## Methanococcus maripaludis Small ribosomal subunit protein uS7 (rps7) [Q6LXI3]

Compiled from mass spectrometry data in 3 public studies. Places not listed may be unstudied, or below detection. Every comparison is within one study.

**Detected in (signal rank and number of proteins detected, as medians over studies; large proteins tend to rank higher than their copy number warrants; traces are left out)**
cultured cells; no. 52 of 730 (3 studies, 32 to 67)
cultured cells (Methanococcus maripaludis with Desulfovibrio vulgaris); no. 160 of 3000 (1 study)

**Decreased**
syntrophic coculture of Methanococcus maripaludis and Desulfovibrio vulgaris; HR2 coculture sample 1000 vs ancestral coculture: 2x (n=5)